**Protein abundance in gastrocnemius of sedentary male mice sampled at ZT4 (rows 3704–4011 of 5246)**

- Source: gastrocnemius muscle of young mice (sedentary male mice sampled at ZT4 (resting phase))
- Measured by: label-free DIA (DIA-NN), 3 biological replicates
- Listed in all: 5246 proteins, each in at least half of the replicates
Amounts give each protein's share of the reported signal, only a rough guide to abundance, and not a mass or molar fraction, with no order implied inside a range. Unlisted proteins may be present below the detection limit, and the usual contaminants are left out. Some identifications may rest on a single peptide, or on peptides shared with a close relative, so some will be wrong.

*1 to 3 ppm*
- Abca8b ABC-type organic anion transporter ABCA8B
- Abcd4 Lysosomal cobalamin transporter ABCD4
- Abhd6 Monoacylglycerol lipase ABHD6
- Ablim3 Actin-binding LIM protein 3
- Abracl Costars family protein ABRACL
- Acbd3 Golgi resident protein GCP60
- Acsf2 Medium-chain acyl-CoA ligase ACSF2, mitochondrial
- Actr3b Actin-related protein 3B
- Adam10 Disintegrin and metalloproteinase domain-containing protein 10
- Adamtsl5 ADAMTS-like 5
- Adss2 Adenylosuccinate synthetase isozyme 2
- Afg2b ATPase family gene 2 protein homolog B
- Afg3l1 Mitochondrial inner membrane m-AAA protease component AFG3L1
- Aifm2 Ferroptosis suppressor protein 1
- Alg14 UDP-N-acetylglucosamine transferase subunit ALG14
- Alox5ap Arachidonate 5-lipoxygenase-activating protein
- Ap4s1 AP-4 complex subunit sigma-1
- Apoc3 Apolipoprotein C-III
- Arhgef17 Rho guanine nucleotide exchange factor 17
- Asap2 Arf-GAP with SH3 domain, ANK repeat and PH domain-containing protein 2
- Asb6 Ankyrin repeat and SOCS box protein 6
- Atg16l1 Autophagy-related protein 16-1
- Bcas3 BCAS3 microtubule associated cell migration factor
- Bod1 Biorientation of chromosomes in cell division protein 1
- Bsdc1 BSD domain-containing protein 1
- Bst2 Bone marrow stromal antigen 2
- C8b Complement component C8 beta chain
- C9orf72 Guanine nucleotide exchange factor C9orf72 homolog
- Ca14 Carbonic anhydrase 14
- Casp3 Caspase-3
- Castor2 Cytosolic arginine sensor for mTORC1 subunit 2
- Cav2 Caveolin-2
- Cc2d1a Coiled-coil and C2 domain-containing protein 1A
- Ccdc22 Coiled-coil domain-containing protein 22
- Ccdc9 Coiled-coil domain-containing protein 9
- Cdc37l1 Hsp90 co-chaperone Cdc37-like 1
- Cdk16 Cyclin-dependent kinase 16
- Cep170 Centrosomal protein of 170 kDa
- Cert1 Ceramide transfer protein
- Cfap58 Cilia- and flagella-associated protein 58
- Chchd1 Small ribosomal subunit protein mS37
- Chid1 Chitinase domain-containing protein 1
- Chtop Chromatin target of PRMT1 protein
- Ciao1 Probable cytosolic iron-sulfur protein assembly protein CIAO1
- Cirbp Cold-inducible RNA-binding protein
- Clec16a Protein CLEC16A
- Cmtr1 Cap-specific mRNA (nucleoside-2'-O-)-methyltransferase 1
- Commd2 COMM domain-containing protein 2
- Commd9 COMM domain-containing protein 9
- Cpb2 Carboxypeptidase B2
- Cpeb4 Cytoplasmic polyadenylation element-binding protein 4
- Cpm Carboxypeptidase M
- Crppa D-ribitol-5-phosphate cytidylyltransferase
- Csk Tyrosine-protein kinase CSK
- Csnk2a2 Casein kinase II subunit alpha'
- Cstf2t Cleavage stimulation factor subunit 2 tau variant
- Ctnnbl1 Beta-catenin-like protein 1
- Ctu2 Cytoplasmic tRNA 2-thiolation protein 2
- Cuedc2 CUE domain-containing protein 2
- Cybc1 Cytochrome b-245 chaperone 1
- Cyp20a1 Cytochrome P450 20A1
- D8Ertd738e Leydig cell tumor 10 kDa protein homolog
- Daglb Diacylglycerol lipase-beta
- Dbnl Drebrin-like protein
- Dctn5 Dynactin subunit 5
- Ddi2 Protein DDI1 homolog 2
- Ddx23 Probable ATP-dependent RNA helicase DDX23
- Dgkz Diacylglycerol kinase
- Dhodh Dihydroorotate dehydrogenase (quinone), mitochondrial
- Dhx30 ATP-dependent RNA helicase DHX30
- Dhx36 ATP-dependent DNA/RNA helicase DHX36
- Dhx57 Putative ATP-dependent RNA helicase DHX57
- Dnajc10 DnaJ homolog subfamily C member 10
- Dnajc28 DnaJ homolog subfamily C member 28
- Dnajc9 DnaJ homolog subfamily C member 9
- Dock9 Dedicator of cytokinesis protein 9
- Dph3 Diphthamide biosynthesis protein 3
- Dus3l tRNA-dihydrouridine(47) synthase [NAD(P)(+)]
- Dusp22 Dual specificity protein phosphatase 22
- Dym Dymeclin
- Dynlt1 Dynein light chain Tctex-type 1
- Ebp 3-beta-hydroxysteroid-Delta(8),Delta(7)-isomerase
- Eefsec Selenocysteine-specific elongation factor
- Enpp1 Ectonucleotide pyrophosphatase/phosphodiesterase family member 1
- Enpp3 Ectonucleotide pyrophosphatase/phosphodiesterase family member 3
- Erh Enhancer of rudimentary homolog
- Esam Endothelial cell-selective adhesion molecule
- Exog Nuclease EXOG, mitochondrial
- F10 Coagulation factor X
- F12 Coagulation factor XII
- F830016B08Rik Interferon-gamma-inducible GTPase Ifgga4 protein
- Fhip1a FHF complex subunit HOOK-interacting protein 1A
- Folr2 Folate receptor beta
- Fyttd1 UAP56-interacting factor
- Galk1 Galactokinase
- Galk2 N-acetylgalactosamine kinase
- Gbp2 Guanylate-binding protein 2
- Gbp6 Guanylate-binding protein 6
- Gdpgp1 GDP-D-glucose phosphorylase 1
- Glmp Glycosylated lysosomal membrane protein
- Gm20708 Predicted gene 20708
- Gm45837 Phosphodiesterase
- Gm55359 Predicted gene, 55359
- Gnai3 Guanine nucleotide-binding protein G(i) subunit alpha-3
- Gng2 Guanine nucleotide-binding protein G(I)/G(S)/G(O) subunit gamma-2
- Golph3 Golgi phosphoprotein 3
- Grk2 Beta-adrenergic receptor kinase 1
- Gucy1a1 Guanylate cyclase soluble subunit alpha-1
- Hdgfl3 Hepatoma-derived growth factor-related protein 3
- Hebp1 Heme-binding protein 1
- Hlcs Biotin--protein ligase
- Hpcal1 Hippocalcin-like protein 1
- Hsbp1 Heat shock factor-binding protein 1
- Icmt Protein-S-isoprenylcysteine O-methyltransferase
- Ifi35 Interferon-induced 35 kDa protein homolog
- Ifrd2 Interferon-related developmental regulator 2
- Igfals Insulin-like growth factor-binding protein complex acid labile subunit
- Insr Insulin receptor
- Irs1 Insulin receptor substrate 1
- Itgb2 Integrin beta-2
- Jam2 Junctional adhesion molecule B
- Jmy Junction-mediating and -regulatory protein
- Kct2 Keratinocyte-associated transmembrane protein 2
- Kctd12 BTB/POZ domain-containing protein KCTD12
- Kidins220 Kinase D-interacting substrate of 220 kDa
- Kif2a Kinesin-like protein KIF2A
- Kifbp KIF-binding protein
- Kptn KICSTOR complex protein kaptin
- Ky Kyphoscoliosis peptidase
- Larp4b La-related protein 4B
- Lgals8 Galectin-8
- Lmod1 Leiomodin-1
- Lrrfip2 Leucine-rich repeat flightless-interacting protein 2
- Lsm12 Protein LSM12
- Lyrm1 LYR motif-containing protein 1
- Mag Myelin-associated glycoprotein
- Map1s Microtubule-associated protein 1S
- Mgl2 Macrophage galactose N-acetyl-galactosamine specific lectin 2
- Micu2 Calcium uptake protein 2, mitochondrial
- Mios GATOR2 complex protein MIOS
- Mon1a Vacuolar fusion protein MON1 homolog A
- Mpp3 Membrane associated guanylate kinase-like protein
- Mprip Myosin phosphatase Rho-interacting protein
- Mrc2 C-type mannose receptor 2
- Mrpl20 Large ribosomal subunit protein bL20m
- Mrpl30 Large ribosomal subunit protein uL30m
- Mrpl44 Large ribosomal subunit protein mL44
- Mrpl57 Large ribosomal subunit protein mL63
- Myadml2 Myeloid-associated differentiation marker-like protein 2
- Myo1d Unconventional myosin-Id
- Nadsyn1 Glutamine-dependent NAD(+) synthetase
- Narf Nuclear prelamin A recognition factor
- Ncbp1 Nuclear cap-binding protein subunit 1
- Ncdn Neurochondrin
- Nde1 Nuclear distribution protein nudE homolog 1
- Nfia Nuclear factor 1
- Nhej1 Non-homologous end-joining factor 1
- Nisch Nischarin
- Nolc1 Nucleolar and coiled-body phosphoprotein 1
- Nr3c1 Glucocorticoid receptor
- Nrp1 Neuropilin-1
- Nsun4 5-cytosine rRNA methyltransferase NSUN4
- Nt5m 5'(3')-deoxyribonucleotidase, mitochondrial
- Ntpcr Cancer-related nucleoside-triphosphatase homolog
- Nucks1 Nuclear ubiquitous casein and cyclin-dependent kinase substrate 1
- Nudt12 NAD-capped RNA hydrolase NUDT12
- Nudt15 Nucleotide triphosphate diphosphatase NUDT15
- Nudt18 8-oxo-dGDP phosphatase NUDT18
- Nup153 Nuclear pore complex protein Nup153
- Nup54 Nuclear pore complex protein Nup54
- Optn Optineurin
- Ostn Osteocrin
- Pacs2 Phosphofurin acidic cluster sorting protein 2
- Palm Paralemmin-1
- Palmd Palmdelphin
- Parl Presenilin-associated rhomboid-like protein, mitochondrial
- Pde4d 3',5'-cyclic-AMP phosphodiesterase 4D
- Pdf Peptide deformylase, mitochondrial
- Pdlim4 PDZ and LIM domain protein 4
- Pdxp Chronophin
- Pgap1 GPI inositol-deacylase
- Pgrmc1 Membrane-associated progesterone receptor component 1
- Pgs1 CDP-diacylglycerol--glycerol-3-phosphate 3-phosphatidyltransferase, mitochondrial
- Phldb1 Pleckstrin homology-like domain family B member 1
- Pik3r1 Phosphatidylinositol 3-kinase regulatory subunit alpha
- Pla2g6 85/88 kDa calcium-independent phospholipase A2
- Plcb4 1-phosphatidylinositol 4,5-bisphosphate phosphodiesterase
- Pld3 5'-3' exonuclease PLD3
- Plod1 Procollagen-lysine,2-oxoglutarate 5-dioxygenase 1
- Pnkp Bifunctional polynucleotide phosphatase/kinase
- Pnn Pinin
- Polr2l DNA-directed RNA polymerases I, II, and III subunit RPABC5
- Pon1 Serum paraoxonase/arylesterase 1
- Ppm1g Protein phosphatase 1G
- Ppp1r11 E3 ubiquitin-protein ligase PPP1R11
- Ppp1r27 Protein phosphatase 1 regulatory subunit 27
- Prpf40a Pre-mRNA-processing factor 40 homolog A
- Prrc2a Protein PRRC2A
- Psmg3 Proteasome assembly chaperone 3
- Ptpn2 Tyrosine-protein phosphatase non-receptor type 2
- Pum1 Pumilio homolog 1
- Pvr Ig-like domain-containing protein
- Pyroxd1 Pyridine nucleotide-disulfide oxidoreductase domain-containing protein 1
- Q5EBG8 Uncharacterized protein C1orf50 homolog
- Q7M084 Kininogen, LMW
- Rab24 Ras-related protein Rab-24
- Rapgef1 CRK SH3-binding GNRP
- Rasa4 Ras GTPase-activating protein 4
- Rcc1l RCC1-like G exchanging factor-like protein
- Rce1 CAAX prenyl protease 2
- Rchy1 RING finger and CHY zinc finger domain-containing protein 1
- Rdh11 Retinol dehydrogenase 11
- Rdh13 Retinol dehydrogenase 13
- Rel Proto-oncogene c-Rel
- Rfesd Rieske domain-containing protein
- Ric8a Chaperone Ric-8A
- Riox2 Ribosomal oxygenase 2
- Rmc1 Regulator of MON1-CCZ1 complex
- Rnase4 Ribonuclease 4
- Rnf126 E3 ubiquitin-protein ligase RNF126
- Rnmt mRNA cap guanine-N(7) methyltransferase
- Rnps1 RNA-binding protein with serine-rich domain 1
- RO60 RNA-binding protein Ro60
- Rock1 Rho-associated protein kinase 1
- Rp2 Protein XRP2
- Rrm2b Ribonucleoside-diphosphate reductase subunit M2 B
- Rsc1a1 Regulatory solute carrier protein family 1 member 1
- Saa4 Serum amyloid A-4 protein
- Samd4a Protein Smaug homolog 1
- Sbspon Somatomedin-B and thrombospondin type-1 domain-containing protein
- Scamp1 Secretory carrier-associated membrane protein 1
- Scamp2 Secretory carrier-associated membrane protein 2
- Scyl1 N-terminal kinase-like protein
- Sdhaf1 Succinate dehydrogenase assembly factor 1, mitochondrial
- Sec61g Protein transport protein Sec61 subunit gamma
- Selenoo Protein adenylyltransferase SelO, mitochondrial
- Selenop Selenoprotein P
- Serinc1 Serine incorporator 1
- Sh3gl1 Endophilin-A2
- Shoc2 Leucine-rich repeat protein SHOC-2
- Slain2 SLAIN motif-containing protein 2
- Slc25a16 Solute carrier family 25 member 16
- Slc29a1 Equilibrative nucleoside transporter 1
- Slc7a8 Large neutral amino acids transporter small subunit 2
- Slc9a6 Sodium/hydrogen exchanger 6
- Slfn5 Schlafen family member 5
- Smad2 Mothers against decapentaplegic homolog 2
- Smad5 Mothers against decapentaplegic homolog 5
- Smarca4 SWI/SNF-related matrix-associated actin-dependent regulator of chromatin subfamily A member 4
- Smco1 Single-pass membrane and coiled-coil domain-containing protein 1
- Smn1 Survival motor neuron protein
- Smndc1 Survival of motor neuron-related-splicing factor 30
- Snca Alpha-synuclein
- Snrnp70 U1 small nuclear ribonucleoprotein 70 kDa
- Snrpf Small nuclear ribonucleoprotein F
- Snx18 Sorting nexin
- Sorl1 Sortilin-related receptor
- Spink1 Serine protease inhibitor Kazal-type 1
- Spryd7 SPRY domain-containing protein 7
- Srp19 Signal recognition particle 19 kDa protein
- Ssr2 Translocon-associated protein subunit beta
- Ssrp1 FACT complex subunit SSRP1
- Stam Signal transducing adapter molecule 1
- Stat5a Signal transducer and activator of transcription 5A
- Stat6 Signal transducer and transcription activator 6
- Stau2 Double-stranded RNA-binding protein Staufen homolog 2
- Stk11 Serine/threonine-protein kinase STK11
- Stx18 Syntaxin-18
- Susd2 Sushi domain-containing protein 2
- Taf15 TAF15 RNA polymerase II, TATA box binding protein (TBP)-associated factor
- Tamm41 Phosphatidate cytidylyltransferase, mitochondrial
- Tbl2 Transducin beta-like protein 2
- TCAIM T-cell activation inhibitor, mitochondrial
- Tdrd3 Tudor domain-containing protein 3
- Tgfb1i1 Transforming growth factor beta-1-induced transcript 1 protein
- Timm22 Mitochondrial import inner membrane translocase subunit Tim22
- Tmem106b Transmembrane protein 106B
- Tmem201 Transmembrane protein 201
- Tmem230 Transmembrane protein 230
- Tnc Tenascin
- Tns2 Tensin-2
- Tom1l1 TOM1-like protein 1
- Trappc1 Trafficking protein particle complex subunit 1
- Trip12 E3 ubiquitin-protein ligase TRIP12
- Tsc1 Hamartin
- Tstd3 Thiosulfate sulfurtransferase/rhodanese-like domain-containing protein 3
- Txnip Thioredoxin-interacting protein
- Ube2e1 Ubiquitin-conjugating enzyme E2 E1
- Ufsp1 Ufm1-specific protease 1
- Ugdh UDP-glucose 6-dehydrogenase
- Upf2 Regulator of nonsense transcripts 2
- Uqcc4 Ubiquinol-cytochrome c reductase complex assembly factor 4
- Urm1 Ubiquitin-related modifier 1
- Vars2 Valine--tRNA ligase, mitochondrial
- Vcpip1 Deubiquitinating protein VCPIP1
- Vps11 Vacuolar protein sorting-associated protein 11 homolog
- Vps13d Vacuolar protein sorting 13D
- Vps16 Vacuolar protein sorting-associated protein 16 homolog
- Vps26c Vacuolar protein sorting-associated protein 26C
- Vps41 Vacuolar protein sorting-associated protein 41 homolog
- Wbp11 WW domain-binding protein 11
- Wdr5 WD repeat-containing protein 5
- Wls Protein wntless homolog
- Wnk2 non-specific serine/threonine protein kinase
- Xrn1 5'-3' exoribonuclease 1
- Yap1 Transcriptional coactivator YAP1
- Zbtb20 Zinc finger and BTB domain-containing protein 20
- Znrd2 Protein ZNRD2